# Drosophila melanogaster smp-30 Regucalcin [H8F4T3]

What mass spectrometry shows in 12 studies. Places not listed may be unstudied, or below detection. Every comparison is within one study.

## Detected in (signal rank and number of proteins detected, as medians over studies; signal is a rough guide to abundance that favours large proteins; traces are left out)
  midgut | rank 160 of 1400 (3 studies, 120 to 880)
  prepupa | rank 380 of 6900 (1 study)
  whole body | rank 600 of 4900 (2 studies, 330 to 870)
  head | rank 1000 of 5300 (3 studies, 690 to 1200)
  larva | rank 1000 of 5100 (2 studies, 360 to 1700)
  male accessory gland | rank 720 of 1500 (1 study)
  testis | rank 2200 of 5700 (1 study)

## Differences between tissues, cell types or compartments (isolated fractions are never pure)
  jump muscle vs flight muscle [Drosophila melanogaster]: 1.6-fold lower (n=2)